**Bacteroides thetaiotaomicron BT_3854 – SusC homolog**

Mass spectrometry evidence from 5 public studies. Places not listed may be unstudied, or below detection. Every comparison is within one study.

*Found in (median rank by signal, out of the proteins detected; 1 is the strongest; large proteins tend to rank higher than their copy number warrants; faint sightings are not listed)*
- cultured cells; rank 970 of 1800 (2 studies, 940 to 1000)

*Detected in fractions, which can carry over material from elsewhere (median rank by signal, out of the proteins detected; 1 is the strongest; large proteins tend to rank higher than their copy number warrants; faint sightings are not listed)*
- cultured cells, outer membrane vesicles; rank 100 of 760 (1 study)

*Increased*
- yeast protein vs glucose as sole carbon source — Bacteroides thetaiotaomicron VPI-5482 cultures in minimal medium — 59-fold (n=3)
- co-culture with Agathobacter rectalis vs mono-culture — Bacteroides thetaiotaomicron grown anaerobically in mGAM medium — 1.5-fold (n=4)
- ppGpp0 in rokA deletion vs rokA deletion alone — whole cells of Bacteroides thetaiotaomicron VPI-5482 — 2.2-fold (n=5)

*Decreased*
- glucose-6-phosphate dehydrogenase (BT1221) deletion vs wild type — outer membrane vesicles from cultures of Bacteroides thetaiotaomicron VPI-5482 — 4.4-fold (n=5)
- BT1221 (G6PDH) deletion vs wild type — whole cells of Bacteroides thetaiotaomicron VPI-5482 — 1.5-fold (n=6)
- rokA (glucokinase) deletion vs wild type — whole cells of Bacteroides thetaiotaomicron VPI-5482 — 3.6-fold (n=5)
- rokA deletion in ppGpp0 background vs ppGpp0 alone — whole cells of Bacteroides thetaiotaomicron VPI-5482 — 1.7-fold (n=6)